Title: E3 ubiquitin-protein ligase CBL (CBLB), Gallus gallus

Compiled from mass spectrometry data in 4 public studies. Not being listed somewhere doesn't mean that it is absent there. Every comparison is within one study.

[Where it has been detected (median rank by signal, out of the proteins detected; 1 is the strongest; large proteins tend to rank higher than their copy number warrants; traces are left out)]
liver	#3500 of 5300 (1 study)
chondrogenic micromass culture	#4000 of 5900 (1 study)
brain	#4300 of 6300 (1 study)

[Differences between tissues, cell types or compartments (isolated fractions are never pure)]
migrasomes (collagen) vs cell body [Gallus gallus embryo cells]: 2.3-fold lower (n=3)
migrasomes (trypsin) vs cell body [Gallus gallus embryo cells]: 2-fold lower (n=2)